Gallus gallus RAB8B (Uncharacterized protein)

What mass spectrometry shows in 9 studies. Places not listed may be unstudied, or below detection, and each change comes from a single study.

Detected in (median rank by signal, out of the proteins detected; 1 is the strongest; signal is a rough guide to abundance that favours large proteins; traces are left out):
* chondrogenic micromass culture; rank 1300 of 5900 (1 study)
* brain; rank 1700 of 6300 (1 study)
* midbrain; rank 1700 of 5800 (1 study)
* embryonic fibroblasts; rank 1200 of 2300 (1 study)
* liver; rank 2000 of 5300 (1 study)
* DT40 cells; rank 2100 of 5100 (2 studies, 1500 to 2800)
* bursa of Fabricius (Gallus gallus with Reticuloendotheliosis virus); rank 2300 of 5600 (1 study)

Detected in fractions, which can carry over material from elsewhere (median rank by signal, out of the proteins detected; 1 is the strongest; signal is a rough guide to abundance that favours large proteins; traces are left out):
* DT40 cells, chromatin; rank 1500 of 5700 (1 study)

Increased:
* chondrogenic micromass cultures from chicken embryonic limb bud chondroprogenitor cells | day 15 vs day 1 of chondrogenic culture | 1.8× (n=3)
* chondrogenic micromass cultures from chicken embryonic limb bud chondroprogenitor cells | day 6 vs day 1 of chondrogenic culture | 1.6× (n=3)

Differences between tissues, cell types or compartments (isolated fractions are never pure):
* Gallus gallus embryo cells | migrasomes (collagen) vs cell body | 2.6× higher (n=3)